== Znf518a – Zinc finger protein 518A, Mus musculus ==

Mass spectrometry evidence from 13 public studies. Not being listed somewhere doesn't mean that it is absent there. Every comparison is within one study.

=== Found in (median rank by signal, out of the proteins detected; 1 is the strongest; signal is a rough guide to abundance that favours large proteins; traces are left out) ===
- spermatogonia: #2700 of 5900 (2 studies, 2100 to 3300)
- round spermatids: #3200 of 7000 (1 study)
- embryonic stem cells: #3100 of 6100 (4 studies, 2500 to 4900)
- spermatocytes: #3400 of 7000 (1 study)
- pelvis: #3900 of 6100 (1 study)

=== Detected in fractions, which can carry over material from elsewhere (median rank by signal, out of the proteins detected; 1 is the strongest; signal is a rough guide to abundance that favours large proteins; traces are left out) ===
- embryonic stem cells, mitotic chromosomes: #860 of 3100 (1 study)

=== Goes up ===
- mouse RAW 264.7 macrophage cells; LPS (24 h) vs untreated: 1.7× (n=3)
- sorted male germ cells from mouse testis; early diplotene vs late pachytene spermatocytes: 3.4× (n=3)

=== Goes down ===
- CD19+ B cells sorted from lymph nodes of adult C57BL/6 mice; LPS and IL-4 (24 h) vs naive: 3.2× (n=3)

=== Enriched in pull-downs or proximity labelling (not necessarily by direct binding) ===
- streptavidin pull-downs of nuclear lysates from mouse embryonic stem cells expressing BASU-tagged constructs; CBX1 reader-BASU pull-down vs nuclear BASU alone: 2.5× (n=4)
- mitotic lysate pellet of metaphase-arrested mouse E14Tg2a embryonic stem cells; flow-sorted mitotic chromosomes vs mitotic lysate pellet: 7.9× (n=3)
- streptavidin pull-downs after antibody-targeted ProtA-Turbo biotinylation in mouse embryonic stem cells; H3K9me3-targeted ProtA-Turbo vs IgG-targeted control, in Suv39h wild-type cells: 17× (n=2)
- streptavidin pull-downs after antibody-targeted ProtA-Turbo biotinylation in mouse embryonic stem cells; H3K9me3-targeted ProtA-Turbo vs IgG-targeted control, in Suv39h1/2 double knockout cells: 6.2× (n=3)
- anti-FLAG pull-downs from nuclear extracts of mouse embryonic stem cells; Flag-SUZ12-L pull-down vs untagged Suz12 knockout: quantified only in SUZ12-L rescue (n=3)
- anti-FLAG pull-downs from nuclear extracts of mouse embryonic stem cells; Flag-SUZ12-S pull-down vs untagged Suz12 knockout: quantified only in SUZ12-S rescue (n=3)

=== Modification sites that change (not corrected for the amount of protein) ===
- S467 phosphorylation (B2RRF6): mouse embryonic stem cells grown in SILAC medium; etoposide (0.5 µM, 4 h) vs untreated: 1.9× lower (n=2)